Title: AICA-riboside

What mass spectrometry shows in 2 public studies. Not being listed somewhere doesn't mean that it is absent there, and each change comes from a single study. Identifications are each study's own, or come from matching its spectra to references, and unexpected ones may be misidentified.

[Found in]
cultured cells (Saccharomyces cerevisiae) | 2 studies

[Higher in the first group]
6 h after SAM withdrawal vs 0 h — SAM1 SAM2 double-knockout Saccharomyces cerevisiae cells (CEN.PK) — 1.9-fold (n=3)

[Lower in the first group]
2 h methionine removal vs 0 h (methionine-supplemented) — met6 knockout Saccharomyces cerevisiae CEN.PK cells — 1.7-fold (n=3)